Caenorhabditis elegans pcf-11, Polyadenylation and cleavage factor homolog 11

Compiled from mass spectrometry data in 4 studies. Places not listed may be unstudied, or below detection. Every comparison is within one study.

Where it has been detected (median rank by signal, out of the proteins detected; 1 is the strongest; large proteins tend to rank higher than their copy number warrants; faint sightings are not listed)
• young adult | #2500 of 5400 (1 study)
• whole animal | #2900 of 6000 (1 study)
• whole organism | #3300 of 5300 (1 study)
• L4 larva | #3600 of 6000 (1 study)

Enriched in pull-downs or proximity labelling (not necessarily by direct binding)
• streptavidin pull-downs from Caenorhabditis elegans worms; UFD-3 TurboID pull-down vs no TurboID control: quantified only in UFD-3 TurboID (n=3)